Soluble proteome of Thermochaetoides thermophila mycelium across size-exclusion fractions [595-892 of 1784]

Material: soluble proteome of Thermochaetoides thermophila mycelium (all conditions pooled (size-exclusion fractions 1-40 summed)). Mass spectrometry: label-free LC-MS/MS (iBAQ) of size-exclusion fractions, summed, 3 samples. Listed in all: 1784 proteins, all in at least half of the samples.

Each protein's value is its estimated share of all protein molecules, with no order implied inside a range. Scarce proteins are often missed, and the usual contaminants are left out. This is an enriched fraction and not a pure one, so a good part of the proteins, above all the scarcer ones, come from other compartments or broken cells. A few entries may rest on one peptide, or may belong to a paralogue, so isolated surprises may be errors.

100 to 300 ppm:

| Gene | Name |
| --- | --- |
| CTHT_0003040 | Uncharacterized protein |
| CTHT_0003090 | Ribulose-phosphate 3-epimerase |
| CTHT_0005900 | PCI domain-containing protein |
| CTHT_0006540 | Ribosomal protein S15-like protein |
| CTHT_0010140 | RWD domain-containing protein |
| CTHT_0012590 | Eukaryotic translation initiation factor 1A |
| CTHT_0012620 | Chitin biosynthesis protein |
| CTHT_0013250 | enoyl-[acyl-carrier-protein] reductase |
| CTHT_0014470 | ATP synthase subunit d, mitochondrial |
| CTHT_0015700 | hydroxymethylglutaryl-CoA lyase |
| CTHT_0017520 | Redoxin domain-containing protein |
| CTHT_0018170 | 26S proteasome regulatory subunit RPN2 |
| CTHT_0019550 | Superoxide dismutase |
| CTHT_0020780 | Actin-related protein 2/3 complex subunit 3 |
| CTHT_0021370 | Xaa-Pro aminopeptidase |
| CTHT_0022620 | Nuclear cap-binding protein subunit 2 |
| CTHT_0026780 | Mitochondrial-processing peptidase subunit alpha |
| CTHT_0027020 | NAD-specific glutamate dehydrogenase |
| CTHT_0027760 | Ankyrin-repeat containing protein |
| CTHT_0029630 | DNA damage-inducible protein 1 |
| CTHT_0030610 | Translation initiation factor eIF-2B alpha subunit-like protein |
| CTHT_0031170 | Pantoate--beta-alanine ligase |
| CTHT_0031410 | Large ribosomal subunit protein uL11m |
| CTHT_0032490 | Small ribosomal subunit protein uS4m |
| CTHT_0032960 | Putative golgi vesicle protein |
| CTHT_0033240 | Large ribosomal subunit protein uL23m |
| CTHT_0034550 | Uncharacterized protein |
| CTHT_0035110 | RNA polymerase II degradation factor 1 |
| CTHT_0037640 | UDP-glucose 4-epimerase |
| CTHT_0037650 | Probable quinone oxidoreductase |
| CTHT_0038260 | Small nuclear ribonucleoprotein E |
| CTHT_0038560 | histidinol-phosphate transaminase |
| CTHT_0043350 | Sulfite reductase [NADPH] flavoprotein component-like protein |
| CTHT_0045250 | Pre-mRNA splicing factor (Srp1)-like protein |
| CTHT_0047410 | Ubiquitin carboxyl-terminal hydrolase |
| CTHT_0049680 | Trehalose-6-phosphate synthase-like protein |
| CTHT_0050450 | BTB domain-containing protein |
| CTHT_0051270 | Initiation factor 2 beta-like protein |
| CTHT_0051750 | COP9 signalosome complex subunit 3 N-terminal helical repeats domain-containing protein |
| CTHT_0053960 | Glyoxal oxidase-like protein |
| CTHT_0054370 | Eukaryotic translation initiation factor 2 subunit gamma |
| CTHT_0054820 | Phosphoribosylaminoimidazole carboxylase |
| CTHT_0055360 | DNA-directed RNA polymerase III subunit RPC6 |
| CTHT_0055710 | Alpha,alpha-trehalose phosphate synthase subunit-like protein |
| CTHT_0057140 | Coatomer subunit zeta |
| CTHT_0062520 | Peptidase M1 leukotriene A4 hydrolase/aminopeptidase C-terminal domain-containing protein |
| CTHT_0063050 | ethanolamine-phosphate cytidylyltransferase |
| CTHT_0063130 | asparagine synthase (glutamine-hydrolyzing) |
| CTHT_0063570 | Putative cell wall protein |
| CTHT_0066210 | Metalloendopeptidase-like protein |
| CTHT_0067600 | leucine--tRNA ligase |
| CTHT_0068190 | SAP domain-containing protein |
| CTHT_0069910 | Cysteine synthase 1 |
| CTHT_0071370 | Uricase |
| CTHT_0072360 | Putative UPF0619 GPI-anchored membrane protein |
| MEF1 | Elongation factor G, mitochondrial |
| SEC13 | Protein transport protein SEC13 |
| TIF35 | Eukaryotic translation initiation factor 3 subunit G |

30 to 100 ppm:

| Gene | Description |
| --- | --- |
| ADK2 | GTP:AMP phosphotransferase, mitochondrial |
| cnxH | Molybdopterin synthase catalytic subunit |
| CTHT_0000170 | Uncharacterized protein |
| CTHT_0001150 | Pyridoxamine 5'-phosphate oxidase-like protein |
| CTHT_0001200 | COP9 signalosome complex subunit 2 |
| CTHT_0001410 | 37S ribosomal protein S25, mitochondrial |
| CTHT_0001750 | Ubiquitin-activating enzyme-like protein |
| CTHT_0002160 | Nifu-like protein |
| CTHT_0002380 | alanine--glyoxylate transaminase |
| CTHT_0002530 | Large ribosomal subunit protein uL3m |
| CTHT_0002660 | Protein transport protein SEC31 |
| CTHT_0002780 | allantoicase |
| CTHT_0003230 | 26S proteasome regulatory subunit-like protein |
| CTHT_0003360 | ATP synthase subunit 4 |
| CTHT_0003680 | COP9 signalosome complex subunit 4 |
| CTHT_0003820 | Uncharacterized protein |
| CTHT_0004450 | UNC-45/Cro1/She4 central domain-containing protein |
| CTHT_0004480 | Uncharacterized protein |
| CTHT_0004960 | EKC/KEOPS complex subunit GON7 |
| CTHT_0005460 | Post-SET domain-containing protein |
| CTHT_0005760 | Sm protein F |
| CTHT_0005960 | NADH-ubiquinone oxidoreductase 78 kDa subunit, mitochondrial |
| CTHT_0006000 | Small ribosomal subunit protein mS33 |
| CTHT_0006170 | RuvB-like helicase |
| CTHT_0006230 | 1,4-alpha-glucan-branching enzyme |
| CTHT_0006570 | aldehyde dehydrogenase (NAD(+)) |
| CTHT_0007170 | Translation initiation factor eIF2B subunit gamma |
| CTHT_0007410 | serine--tRNA ligase |
| CTHT_0007620 | Mitochondrial ribosomal protein s19-like protein |
| CTHT_0008380 | CAP-Gly domain-containing protein |
| CTHT_0008640 | Ribosomal protein/NADH dehydrogenase domain-containing protein |
| CTHT_0008970 | Peroxisomal targeting signal receptor |
| CTHT_0009890 | Aminomethyltransferase |
| CTHT_0009940 | HTH La-type RNA-binding domain-containing protein |
| CTHT_0009980 | Large ribosomal subunit protein uL2m |
| CTHT_0010300 | Non-histone chromosomal protein 6 |
| CTHT_0010550 | Mitochondrial ribosomal protein s24-like protein |
| CTHT_0011390 | 37S ribosomal protein S35, mitochondrial |
| CTHT_0011600 | Ubiquitin carboxyl-terminal hydrolase |
| CTHT_0011800 | PH domain-containing protein |
| CTHT_0012100 | Coatomer subunit gamma |
| CTHT_0012220 | phosphoserine phosphatase |
| CTHT_0012280 | Importin-95 |
| CTHT_0012740 | ATP-dependent RNA helicase SUB2 |
| CTHT_0013650 | GTP-binding protein rho1-like protein |
| CTHT_0013660 | KOW domain-containing protein |
| CTHT_0014000 | Putative woronin body protein |
| CTHT_0014780 | Putative mitochondrial 40s ribosomal protein |
| CTHT_0014800 | V-SNARE coiled-coil homology domain-containing protein |
| CTHT_0014980 | Phosphotransferase |
| CTHT_0015010 | Putative ankyrin repeat protein |
| CTHT_0015940 | Large ribosomal subunit protein uL30m |
| CTHT_0016360 | Prefoldin subunit 3 |
| CTHT_0016680 | glutaryl-CoA dehydrogenase (ETF) |
| CTHT_0016950 | BolA domain-containing protein |
| CTHT_0017410 | Eukaryotic translation initiation factor 2A |
| CTHT_0018130 | Protein PBDC1 homolog |
| CTHT_0018310 | ATP-dependent RNA helicase DHH1 |
| CTHT_0018530 | Prefoldin subunit 6 |
| CTHT_0018540 | Uncharacterized protein |
| CTHT_0018760 | MYND-type domain-containing protein |
| CTHT_0018890 | Putative 40S ribosomal protein |
| CTHT_0019100 | Eukaryotic translation initiation factor 3 subunit K |
| CTHT_0019110 | Programmed cell death protein 2 C-terminal domain-containing protein |
| CTHT_0020790 | tRNA (adenine(58)-N(1))-methyltransferase non-catalytic subunit TRM6 |
| CTHT_0022280 | ribonuclease Z |
| CTHT_0023150 | DNA-directed RNA polymerase-like protein |
| CTHT_0023570 | NAD(+) diphosphatase |
| CTHT_0024010 | 5-aminolevulinate synthase, mitochondrial |
| CTHT_0024470 | Uncharacterized protein |
| CTHT_0025200 | LysM domain-containing protein |
| CTHT_0025390 | 4-nitrophenylphosphatase |
| CTHT_0025510 | K Homology domain-containing protein |
| CTHT_0025660 | Large ribosomal subunit protein mL43 |
| CTHT_0025680 | Large ribosomal subunit protein uL10 |
| CTHT_0025780 | Centromere-binding protein 1-like protein |
| CTHT_0026620 | Phosphatase 2C-like protein |
| CTHT_0026710 | uracil phosphoribosyltransferase |
| CTHT_0026980 | Glutamate--tRNA ligase, mitochondrial |
| CTHT_0027060 | Alkaline phosphatase |
| CTHT_0027450 | DUF1996 domain-containing protein |
| CTHT_0027800 | Porphobilinogen deaminase |
| CTHT_0028000 | uracil phosphoribosyltransferase |
| CTHT_0028050 | Inosine triphosphate pyrophosphatase |
| CTHT_0028160 | Serine/threonine-protein phosphatase |
| CTHT_0028320 | Protein YOP1 |
| CTHT_0028490 | Histone-binding protein RBBP4-like N-terminal domain-containing protein |
| CTHT_0028610 | 6-phosphofructo-2-kinase/fructose-2, 6-bisphosphatase-like protein |
| CTHT_0028660 | Putative GTP-binding protein |
| CTHT_0028730 | Uncharacterized protein |
| CTHT_0028910 | Large ribosomal subunit protein uL4m |
| CTHT_0028920 | Large ribosomal subunit protein mL38 |
| CTHT_0028980 | Translation initiation factor eIF2B subunit delta |
| CTHT_0029650 | Orotate phosphoribosyltransferase |
| CTHT_0029680 | Large ribosomal subunit protein uL29m |
| CTHT_0030030 | Endodeoxyribonuclease-like protein |
| CTHT_0030500 | CFEM domain-containing protein |
| CTHT_0030910 | Elongation factor 3 |
| CTHT_0031570 | Eukaryotic translation initiation factor 3 subunit H |
| CTHT_0031680 | Ribose-5-phosphate isomerase |
| CTHT_0031700 | Cation channel-like protein |
| CTHT_0032280 | Ribose-phosphate pyrophosphokinase 1 |
| CTHT_0032540 | pyridoxal 5'-phosphate synthase |
| CTHT_0032740 | Eukaryotic translation initiation factor 2 subunit alpha |
| CTHT_0032880 | Ubiquitin carboxyl-terminal hydrolase |
| CTHT_0032930 | Bis(5'-adenosyl)-triphosphatase |
| CTHT_0033000 | Structural maintenance of chromosomes protein |
| CTHT_0033030 | Mob1 family protein |
| CTHT_0033080 | ATP-dependent RNA helicase |
| CTHT_0033160 | Protein HGH1 homolog |
| CTHT_0033770 | Uncharacterized protein |
| CTHT_0033900 | RRM domain-containing protein |
| CTHT_0033980 | tRNA nucleotidyltransferase-like protein |
| CTHT_0034240 | Cystathionine beta-lyase |
| CTHT_0034580 | MoaB/Mog domain-containing protein |
| CTHT_0034680 | U2 small nuclear ribonucleoprotein A' |
| CTHT_0034860 | Coatomer subunit beta |
| CTHT_0034930 | 3-hydroxyacyl-CoA dehydrogenase-like protein |
| CTHT_0035920 | Uncharacterized protein |
| CTHT_0036120 | N-acetyltransferase-like protein |
| CTHT_0036900 | Putative transcription factor |
| CTHT_0037490 | Coatomer subunit beta' |
| CTHT_0037820 | COP9 signalosome complex subunit 6 |
| CTHT_0038270 | Putative mRNA transport regulator (Mtr10) protein |
| CTHT_0038510 | Putative transporter protein |
| CTHT_0039010 | Peroxisomal hydratase-dehydrogenase-epimerase |
| CTHT_0039110 | Mitogen-activated protein kinase |
| CTHT_0039120 | Alpha-1,4 glucan phosphorylase |
| CTHT_0039280 | Pro-apoptotic serine protease NMA111 |
| CTHT_0040610 | Putative ubiquitin carrier protein |
| CTHT_0040770 | Cytochrome b-c1 complex subunit 6, mitochondrial |
| CTHT_0041090 | Terpene synthase |
| CTHT_0041320 | Ring finger-like protein |
| CTHT_0041360 | Putative 20S pre-rRNA protein |
| CTHT_0041990 | GTP cyclohydrolase II |
| CTHT_0042360 | Serine/threonine-protein phosphatase 2A activator |
| CTHT_0042390 | Small ribosomal subunit protein uS7m |
| CTHT_0043400 | NADH-ubiquinone oxidoreductase 30.4 kDa subunit-like protein |
| CTHT_0043510 | DUF2433 domain-containing protein |
| CTHT_0043530 | 2-oxoisovalerate dehydrogenase subunit alpha |
| CTHT_0043860 | Putative ribosomal protein |
| CTHT_0044080 | S-methyl-5'-thioadenosine phosphorylase |
| CTHT_0044670 | Mitochondrial genome maintenance protein MGM101 |
| CTHT_0044730 | Thioesterase domain-containing protein |
| CTHT_0045060 | Small ribosomal subunit protein mS35 mitochondrial conserved domain-containing protein |
| CTHT_0045530 | V-type proton ATPase subunit G |
| CTHT_0047130 | Uncharacterized protein |
| CTHT_0048140 | Threonine dehydratase |
| CTHT_0048410 | Importin N-terminal domain-containing protein |
| CTHT_0048550 | RRM domain-containing protein |
| CTHT_0048690 | Mannose-1-phosphate guanyltransferase |
| CTHT_0048730 | 26S proteasome regulatory subunit rpn9-like protein |
| CTHT_0049000 | Coatomer subunit alpha |
| CTHT_0049510 | Dehydrogenase FUB6 |
| CTHT_0050230 | Acyl carrier protein |
| CTHT_0051110 | Putative oxysterol binding protein |
| CTHT_0051420 | Dienelactone hydrolase domain-containing protein |
| CTHT_0051700 | Indoleamine 2,3-dioxygenase-like protein |
| CTHT_0052000 | R3H domain-containing protein |
| CTHT_0052110 | Endo-1,3(4)-beta-glucanase-like protein |
| CTHT_0052320 | Uncharacterized protein |
| CTHT_0052700 | Putative GTP-binding protein |
| CTHT_0052760 | Phosphoacetylglucosamine mutase |
| CTHT_0052940 | Uncharacterized protein |
| CTHT_0053340 | DUF7707 domain-containing protein |
| CTHT_0053440 | NAD-dependent epimerase/dehydratase domain-containing protein |
| CTHT_0053520 | Phenol 2-monooxygenase-like protein |
| CTHT_0053660 | Uroporphyrinogen decarboxylase |
| CTHT_0054340 | Eukaryotic translation initiation factor 3 subunit M |
| CTHT_0055090 | Thioredoxin-like fold domain-containing protein |
| CTHT_0055150 | homoisocitrate dehydrogenase |
| CTHT_0055670 | Enoyl-CoA hydratase domain-containing protein 3, mitochondrial |
| CTHT_0056450 | Mitochondrial import inner membrane translocase subunit TIM44 |
| CTHT_0057070 | DNA-directed RNA polymerases I and III subunit RPAC1 |
| CTHT_0057080 | NADH-ubiquinone oxidoreductase 49 kDa subunit-like protein |
| CTHT_0057220 | Arginine N-methyltransferase 2-like protein |
| CTHT_0057280 | Geranylgeranyl transferase type-2 subunit beta |
| CTHT_0057710 | aromatic-amino-acid transaminase |
| CTHT_0057770 | calcium/calmodulin-dependent protein kinase |
| CTHT_0057970 | Succinate dehydrogenase [ubiquinone] flavoprotein subunit, mitochondrial |
| CTHT_0058280 | DNA-directed RNA polymerases I, II, and III subunit RPABC5 |
| CTHT_0058720 | adenine phosphoribosyltransferase |
| CTHT_0059240 | thioredoxin-disulfide reductase (NADPH) |
| CTHT_0059350 | V-type proton ATPase subunit C |
| CTHT_0059380 | Uncharacterized protein |
| CTHT_0059400 | Putative actin binding protein |
| CTHT_0059730 | Probable beta-glucosidase btgE |
| CTHT_0060140 | Uncharacterized protein |
| CTHT_0060510 | Casein kinase II subunit alpha |
| CTHT_0060540 | Uncharacterized protein |
| CTHT_0060580 | threonine--tRNA ligase |
| CTHT_0061210 | ubiquitinyl hydrolase 1 |
| CTHT_0061510 | Probable methionine--tRNA ligase, mitochondrial |
| CTHT_0061600 | Small ribosomal subunit protein mS41 |
| CTHT_0061810 | Vacuolar protein sorting-associated protein 1 |
| CTHT_0061850 | Importin N-terminal domain-containing protein |
| CTHT_0061970 | Putative cap-binding protein |
| CTHT_0062080 | Putative nucleotide exchange factor |
| CTHT_0062710 | Homoserine kinase |
| CTHT_0063120 | Mitochondrial outer membrane protein porin |
| CTHT_0063190 | Uncharacterized protein |
| CTHT_0063690 | C2H2-type domain-containing protein |
| CTHT_0064560 | Amidohydrolase-related domain-containing protein |
| CTHT_0064980 | tRNA (adenine(58)-N(1))-methyltransferase catalytic subunit TRM61 |
| CTHT_0065490 | Protein farnesyltransferase/geranylgeranyltransferase type-1 subunit alpha |
| CTHT_0065570 | Methylenetetrahydrofolate reductase-like protein |
| CTHT_0065730 | Elongation factor Tu |
| CTHT_0066060 | Putative translation initiation factor |
| CTHT_0066370 | Protein transport protein SEC23 |
| CTHT_0066670 | Queuine tRNA-ribosyltransferase-like protein |
| CTHT_0066810 | H/ACA ribonucleoprotein complex subunit 2 |
| CTHT_0067060 | tRNA methyltransferase-like protein |
| CTHT_0067480 | trimethyllysine dioxygenase |
| CTHT_0067490 | Putative sorbitol utilization protein |
| CTHT_0067740 | N(6)-L-threonylcarbamoyladenine synthase |
| CTHT_0067780 | Aspartokinase |
| CTHT_0067810 | Clathrin light chain |
| CTHT_0067870 | Small ribosomal subunit protein uS9m |
| CTHT_0068300 | Ribosomal protein bL31m N-terminal domain-containing protein |
| CTHT_0068640 | Peptidase M20 domain-containing protein 2 |
| CTHT_0068740 | Putative ABC transporter protein |
| CTHT_0069290 | Uncharacterized protein |
| CTHT_0069540 | Uncharacterized protein |
| CTHT_0069780 | Pyrroline-5-carboxylate reductase |
| CTHT_0070620 | Vacuolar protein sorting-associated protein 21-like protein |
| CTHT_0070940 | Ornithine aminotransferase |
| CTHT_0070970 | Coronin |
| CTHT_0071140 | Putative polyadenylated RNA protein |
| CTHT_0071550 | MIF4G domain-containing protein |
| CTHT_0071830 | Uncharacterized protein |
| CTHT_0072210 | Small ribosomal subunit protein bS6m |
| CTHT_0072720 | Putative ribosome assembly protein |
| CTHT_0072960 | Clathrin heavy chain |
| CTHT_0072980 | Sm protein B |
| CTHT_0074470 | Maintenance of telomere capping protein 1 |
| CTHT_0074540 | Small nuclear ribonucleoprotein G |
| MLP1 | Protein MLP1 homolog |
| RLI1 | Translation initiation factor RLI1 |
| TIF6 | Eukaryotic translation initiation factor 6 |
| TRM5 | tRNA (guanine(37)-N1)-methyltransferase |